**TRIP12 (E3 ubiquitin-protein ligase), Gallus gallus**

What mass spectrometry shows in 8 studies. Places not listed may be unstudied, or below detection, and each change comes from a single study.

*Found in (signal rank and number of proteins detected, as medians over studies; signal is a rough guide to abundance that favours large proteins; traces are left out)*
- bursa of Fabricius (Gallus gallus with Reticuloendotheliosis virus) — no. 830 of 5600 (1 study)
- midbrain — no. 1300 of 5800 (1 study)
- DT40 cells — no. 1200 of 5100 (2 studies, 680 to 1800)
- chondrogenic micromass culture — no. 1600 of 5900 (1 study)
- liver — no. 3000 of 5300 (1 study)
- brain — no. 4000 of 6300 (1 study)

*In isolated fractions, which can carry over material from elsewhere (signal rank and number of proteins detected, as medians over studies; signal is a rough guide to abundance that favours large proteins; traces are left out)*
- DT40 cells, chromatin — no. 920 of 4200 (1 study)

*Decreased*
- chondrogenic micromass cultures from chicken embryonic limb bud chondroprogenitor cells; day 15 vs day 1 of chondrogenic culture: 1.9× (n=3)
- chondrogenic micromass cultures from chicken embryonic limb bud chondroprogenitor cells; day 6 vs day 1 of chondrogenic culture: 2× (n=3)

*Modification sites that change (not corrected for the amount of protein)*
- S326 phosphorylation (A0A1D5PFC0): chicken embryos (blastoderm); 4 h incubation at 37.8 °C vs diapause: 1.4× higher (n=3)